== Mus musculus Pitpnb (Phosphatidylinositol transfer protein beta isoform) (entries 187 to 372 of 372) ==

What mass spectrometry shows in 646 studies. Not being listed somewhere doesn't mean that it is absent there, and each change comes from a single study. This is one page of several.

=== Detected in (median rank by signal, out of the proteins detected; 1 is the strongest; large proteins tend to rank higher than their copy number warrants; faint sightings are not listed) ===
* embryonic cerebral cortex [no. 2100 of 6200 (2 studies, 1400 to 2700)]
* BMA3.1A7 cells [no. 1900 of 5500 (1 study)]
* retina [no. 1800 of 4500 (10 studies, middle half 1600 to 2200)]
* Hoxb8 progenitor cells [no. 1800 of 4800 (1 study)]
* peritoneal exudate cells [no. 1800 of 4700 (1 study)]
* NCU10K cells [no. 1600 of 3600 (1 study)]
* cortex [no. 2000 of 5400 (2 studies, 1400 to 2500)]
* pre-B cells [no. 1500 of 3000 (2 studies, 1200 to 1800)]
* colon epithelium (Mus musculus with Citrobacter rodentium) [no. 2100 of 6300 (1 study)]
* granulosa cells [no. 1500 of 3200 (1 study)]
* MEF cells [no. 2000 of 5100 (1 study)]
* corpus callosum [no. 2000 of 5100 (2 studies, 1900 to 2000)]
* tibialis anterior muscle [no. 1500 of 2800 (1 study)]
* Hoxb8-FL cells [no. 1400 of 2600 (1 study)]
* mesangial cells [no. 1700 of 3500 (1 study)]
* 3T3-L1 adipocytes [no. 1500 of 3000 (1 study)]
* primary neurons [no. 2700 of 9200 (1 study)]
* brain [no. 2100 of 5600 (35 studies, middle half 1800 to 2500)]
* ileum [no. 2200 of 6100 (1 study)]
* proximal colon [no. 2200 of 5900 (1 study)]
* activated CD4+ T cells [no. 1900 of 4600 (2 studies, 1700 to 2100)]
* muscle stem cells [no. 2200 of 5900 (2 studies)]
* hippocampus [no. 2000 of 5000 (28 studies, middle half 1600 to 2400)]
* natural killer cells [no. 2000 of 4600 (1 study)]
* cortical neurons [no. 2100 of 5500 (7 studies, 1300 to 2300)]
* spinal cord [no. 1700 of 3300 (3 studies, 1500 to 2100)]
* cerebral cortex [no. 2300 of 6300 (11 studies, middle half 2000 to 2800)]
* right ventricle [no. 2100 of 4900 (3 studies, 1300 to 2600)]
* brainstem [no. 2100 of 5000 (2 studies, 1600 to 2500)]
* brain endothelial cells [no. 1900 of 4300 (5 studies, 1700 to 2300)]
* cortical GFP-negative cells [no. 1900 of 3900 (2 studies, 1100 to 2600)]
* splenic red pulp macrophages [no. 2400 of 6400 (1 study)]
* liver endothelial cells [no. 1900 of 4100 (1 study)]
* heart [no. 2000 of 4700 (16 studies, middle half 1800 to 2600)]
* superior mesenteric artery [no. 1500 of 2400 (1 study)]
* inhibitory forebrain neurons [no. 1800 of 3800 (1 study)]
* prostate [no. 1700 of 3100 (2 studies, 1500 to 1800)]
* oocytes [no. 1900 of 3900 (3 studies, 1800 to 2100)]
* heart left ventricle [no. 2000 of 4200 (3 studies, 1200 to 2200)]
* hepatoma cells [no. 2800 of 8600 (1 study)]
* lung tumor [no. 2200 of 5000 (2 studies, 1200 to 3100)]
* lung neutrophils [no. 2000 of 4000 (2 studies, 1400 to 2600)]
* muscle [no. 1800 of 3500 (2 studies, 1700 to 1900)]
* lineage-negative bone marrow cells [no. 2000 of 4000 (1 study)]
* J774A.1 cells [no. 2400 of 5900 (1 study)]
* soleus muscle [no. 2200 of 4900 (4 studies, 1700 to 2400)]
* MIN6 cells [no. 2300 of 5600 (2 studies, 1200 to 3500)]
* CD4+ T cells [no. 2600 of 7100 (7 studies, 1200 to 3400)]
* sublingual gland [no. 2000 of 3900 (1 study)]
* bone marrow monocytes [no. 2000 of 4100 (1 study)]
* alveolar type 2 cells [no. 1900 of 3700 (1 study)]
* synovial fluid cells [no. 1800 of 3100 (1 study)]
* spermatocytes [no. 2700 of 7000 (1 study)]
* cerebellum [no. 2500 of 6000 (7 studies, 880 to 3000)]
* quadriceps muscle [no. 2200 of 4700 (2 studies, 1900 to 2400)]
* activated T cells [no. 1500 of 2300 (1 study)]
* small intestine epithelium [no. 2100 of 4200 (2 studies, 1900 to 2400)]
* blood plasma [no. 1600 of 2400 (1 study)]
* oocytes and preimplantation embryos [no. 1700 of 2600 (1 study)]
* intestinal organoids [no. 2400 of 5300 (2 studies, 1300 to 3400)]
* forearm bone [no. 2600 of 6400 (1 study)]
* left ventricle [no. 2300 of 4900 (4 studies, 1200 to 2900)]
* B cells [no. 2700 of 6800 (2 studies, 2400 to 3000)]
* spleen B cells [no. 2600 of 5900 (2 studies, 2200 to 3000)]
* intestinal epithelial cells [no. 2900 of 7300 (1 study)]
* nucleus pulposus [no. 2200 of 4300 (1 study)]
* osteoclasts [no. 2000 of 3400 (1 study)]
* bone marrow pro/pre-B cells [no. 2200 of 4200 (1 study)]
* dorsal root ganglion [no. 3000 of 7900 (3 studies, 1700 to 3800)]
* primary hepatocytes [no. 2400 of 4900 (2 studies, 1800 to 3000)]
* alveolar macrophages [no. 2200 of 4000 (1 study)]
* nucleus accumbens [no. 2500 of 5400 (1 study)]
* testis [no. 3100 of 7800 (4 studies, 1700 to 3400)]
* calvaria [no. 2400 of 4600 (1 study)]
* cortical neurons (Mus musculus with West Nile virus) [no. 2500 of 4800 (1 study)]
* prefrontal cortex [no. 2700 of 5600 (4 studies, 2200 to 3100)]
* liver-recruited macrophages [no. 2400 of 4600 (1 study)]
* pelvis [no. 2800 of 6100 (1 study)]
* mini-oocytes [no. 2900 of 6000 (1 study)]
* Hoxb8-derived neutrophils [no. 2300 of 3900 (1 study)]
* blood basophils [no. 2200 of 3700 (1 study)]
* aorta [no. 2500 of 4400 (3 studies, 180 to 2600)]
* hippocampal CA pyramidal cell layer [no. 2300 of 3800 (1 study)]
* Y1 cells [no. 2200 of 3400 (1 study)]
* full-grown oocytes [no. 2400 of 3800 (2 studies, 1900 to 2900)]
* spinal cord stem cell cultures [no. 2700 of 4900 (1 study)]
* dentate gyrus granule cell layer [no. 2400 of 3700 (1 study)]
* ventral tegmental area [no. 2200 of 3200 (1 study)]
* femur [no. 3100 of 6200 (1 study)]
* naive CD8+ T cells [no. 2600 of 4300 (1 study)]
* induced regulatory T cells [no. 2500 of 3800 (1 study)]
* round spermatids [no. 3400 of 7000 (1 study)]
* KPK cells [no. 2500 of 3700 (1 study)]
* tendon [no. 2500 of 3600 (1 study)]
* CGR8 cells [no. 3200 of 6000 (1 study)]
* circle of Willis [no. 2700 of 4000 (1 study)]
* forebrain excitatory neurons [no. 3300 of 4700 (1 study)]
* marginal zone B cells [no. 3400 of 4900 (1 study)]
* splenic marginal zone B cells [no. 3400 of 4900 (1 study)]
* mammary xenograft tumor (Homo sapiens with Mus musculus) [no. 4900 of 8100 (1 study)]

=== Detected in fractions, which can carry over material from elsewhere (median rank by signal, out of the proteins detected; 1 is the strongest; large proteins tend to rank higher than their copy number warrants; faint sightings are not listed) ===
* brain, extracellular vesicles [no. 350 of 3700 (1 study)]
* MIN6 cells, culture medium [no. 240 of 1100 (1 study)]
* brain microvessels, microvascular fragments [no. 730 of 9100 (1 study)]
* striatum, synaptosomes [no. 680 of 7800 (1 study)]
* brain endothelial cells, culture medium [no. 480 of 2000 (1 study)]
* primary myoblasts, cytoplasm [no. 670 of 3800 (1 study)]
* lung, extracellular vesicles [no. 560 of 2600 (1 study)]
* MC38 cells, culture medium [no. 480 of 1800 (1 study)]
* embryonic fibroblasts, cytoplasm [no. 520 of 2000 (1 study)]
* MC3T3-E1 cells, matrix vesicles [no. 480 of 1600 (1 study)]
* dermal microvascular endothelial cells, extracellular vesicles [no. 720 of 3300 (1 study)]
* dental epithelium, nucleus [no. 560 of 2000 (1 study)]
* gonadal white adipocytes, culture medium [no. 1100 of 6900 (1 study)]
* liver, post-nuclear supernatant [no. 850 of 3800 (1 study)]
* cortical cultures, culture medium (Mus musculus with Human alphaherpesvirus 1) [no. 710 of 2600 (1 study)]
* cortical neuron neurites, neurites [no. 1000 of 4500 (1 study)]
* small intestinal epithelial cells, cytosol [no. 1100 of 4900 (1 study)]
* T-cell blasts, exosomes [no. 860 of 3100 (1 study)]
* liver, cytoplasm [no. 1300 of 6600 (1 study)]
* bone marrow, membranes [no. 1500 of 8900 (1 study)]
* T-cell blasts, T-cell immunological synaptosomes [no. 960 of 3300 (1 study)]
* bone marrow neutrophils, neutrophil extracellular traps (Mus musculus with SFTS virus) [no. 1100 of 4200 (1 study)]
* bone marrow, cytoplasm [no. 1400 of 7300 (1 study)]
* embryonic stem cells, cytosol [no. 990 of 3300 (1 study)]
* lung, nuclear extract [no. 1500 of 7400 (1 study)]
* mesothelial cells, cytosol [no. 1200 of 4200 (1 study)]
* C2C12 cells, cytoplasm [no. 1500 of 6900 (1 study)]
* liver, nuclear extract [no. 1500 of 6500 (1 study)]
* stem cells, chromatin [no. 1200 of 4300 (1 study)]
* hippocampus, cytosol [no. 1700 of 7800 (1 study)]
* heart, membranes [no. 1500 of 4900 (1 study)]
* cortical neuron soma, soma [no. 1600 of 5800 (1 study)]
* cerebral cortex, cytosol [no. 1900 of 8200 (1 study)]
* embryonic stem cells, chromatin [no. 2000 of 7900 (1 study)]
* cerebral cortex, synaptoneurosomes [no. 2100 of 8600 (1 study)]

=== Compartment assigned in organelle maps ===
* actin-binding proteins (UniProt gives Golgi and endoplasmic reticulum) [cortical neurons]
* cytoplasm (UniProt gives Golgi and endoplasmic reticulum) [liver]

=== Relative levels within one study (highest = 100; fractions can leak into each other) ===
* thymus 100, lung 64, kidney 43, spleen 43
* morula 100, blastocyst 74, 8-cell embryo 69, 4-cell embryo 47, down to MII oocytes 35
* cultured microglia 100, BV-2 cells 95, microglia 36
* liver 100, kidney 66, brain 48
* gonadal adipose tissue 100, subcutaneous white adipose tissue 87, lung 80, liver 78, down to heart 37
* dorsal spinal cord 100, paw skin 87, sciatic nerve 37, dorsal root ganglion 37
* fractions of neural stem cells: cytosol 100, whole 61, nucleus 9
* fractions of 4T1 cells: motile vesicles 100, blebbisomes 77, 2800 g pellet 69, large extracellular vesicles 36, down to small extracellular vesicles 23

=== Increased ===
* LPS + IL-4 stimulation vs naive, in primary B cells from mouse lymph nodes, activated in culture: 2.9x (n=3)
* anti-CD40 + IL-4 (40 h) vs naive, in B cells purified from lymph nodes of adult C57BL/6 mice: 1.5x (n=3)
* blastocyst vs full-grown oocyte, in blastocysts from C57BL/6J female x PWK/PhJ male mice, cultured in vitro from 8-cell embryos vs full-grown oocytes of C57BL/6J female mice: 2.4x (n=2)
* CD3/CD28 stimulation for 48 h vs not stimulated, Foxk1 knockout, in CD8+ T cells from wild-type mice: 1.9x (n=4)
* 72 h of epiblast-like cell induction vs untreated, in mouse embryonic stem cells (E14TG2a) differentiated towards epiblast-like cells: 1.7x (n=4)
* IgE, IL-4 and IL-33 vs untreated, in cultured primary mouse mast cells: 1.6x (n=4)
* day 21 vs day 7 of osteogenic differentiation, in matrix vesicles isolated from extracellular matrix of MC3T3-E1 mouse osteoblast cultures: 1.3x (n=3)
* 24 h activation with anti-CD3/CD28 vs resting, young mice, in naive CD4+ T cells purified from spleens of mice: quantified only in young activated (n=3)
* valinomycin with oleic acid vs valinomycin alone, in mouse NIH-3T3 fibroblasts: 1.6x (n=3)

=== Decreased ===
* rapamycin vs no rapamycin, both with anti-IgM + anti-CD40 + IL-4, in primary B cells from mouse lymph nodes, activated in culture: 1.7x (n=3)
* Ant2 knockout vs wild type, in CD8 T cells from spleen of mice: quantified only in Wild type (n=5)
* wild-type C. rodentium-attached cells (6 dpi) vs uninfected, in EpCAM+ colonic epithelial cells sorted from distal colon of C57BL/6 mice: 2.1x (n=3)
* CRM12 C. rodentium-attached cells (6 dpi) vs uninfected, in EpCAM+ colonic epithelial cells sorted from distal colon of C57BL/6 mice: 2x (n=3)
* CYLD-deficient vs wild-type, day 3 of reprogramming, in mouse embryonic fibroblasts and early iPSC colonies during reprogramming with Yamanaka factors: 2.8x (n=3)
* CYLD-deficient vs wild-type, day 4 of reprogramming, in mouse embryonic fibroblasts and early iPSC colonies during reprogramming with Yamanaka factors: 3x (n=3)
* hypoxia (10% O2) 48 h vs normoxia, in mouse HL-1 cardiomyocyte cells: 1.6x (n=3)
* CDAHFD vs regular chow, in liver of mice: 1.5x (n=6)
* osmotic stress (sucrose 450 mosm/L, 24 h) vs control medium, both mock transfected, in mouse embryonic fibroblast (MEF) cells: 1.6x (n=5)
* early pachytene vs zygotene spermatocytes, in sorted male germ cells from mouse testis: 1.6x (n=3)
* smooth muscle-specific LRP1 knockout vs wild type, in superior mesenteric artery of 14-week-old mice: 1.9x (n=4)

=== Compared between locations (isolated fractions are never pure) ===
* MoVes vs small EVs, in extracellular vesicles from mouse 4T1 breast cancer cells: 4.9x higher (n=3)
* MoVes vs large EVs, in extracellular vesicles from mouse 4T1 breast cancer cells: 2.4x higher (n=3)
* brain capillary fraction vs whole brain lysate, in Mus musculus: 3x lower (n=4)
* isolated brain endothelial cells vs full brain tissue, in Mus musculus: 1.9x higher (n=4)
* GFP-positive interneurons vs GFP-negative cells, both from sham mice, in Mus musculus: 2.1x lower (n=6)
* cTECs vs mTECs, in Mus musculus: 1.4x higher (n=3)
* dorsal spinal cord vs dorsal root ganglia, in Mus musculus: 2.7x higher (n=6)
* kidney vs brain, in Mus musculus: 1.3x higher (n=2)
* kidney vs liver, ZT4, in Mus musculus nuclear extract: 2.8x lower (n=3)
* kidney vs liver, ZT10, in Mus musculus nuclear extract: 2.6x lower (n=3)
* liver vs brain, in Mus musculus: 2.1x higher (n=2)
* lung vs liver, ZT10, in Mus musculus nuclear extract: 1.9x lower (n=3)
* nucleus vs whole cell input, in mouse neural stem cells: 6.5x lower (n=4)
* nucleus vs cytosol, in mouse neural stem cells: 11x lower (n=4)
* podocytes vs endothelial cells, in Mus musculus: 1.7x lower (n=5)
* outer nuclear layer vs photoreceptor segments, in control mice, in Mus musculus: 2.3x lower (n=6)
* TIS vs parental cell lysate, in Mus musculus T-cell blasts: 3.2x higher (n=3)
* exosomes vs parental cell lysate, in Mus musculus T-cell blasts: 5.5x higher (n=3)
* TIS vs parental cell lysate, in Mus musculus T-cell blasts: 3.4x higher (n=3)
* exosomes vs parental cell lysate, in Mus musculus T-cell blasts: 2.7x higher (n=3)
* thymus vs spleen, in Mus musculus: 2x higher (n=3)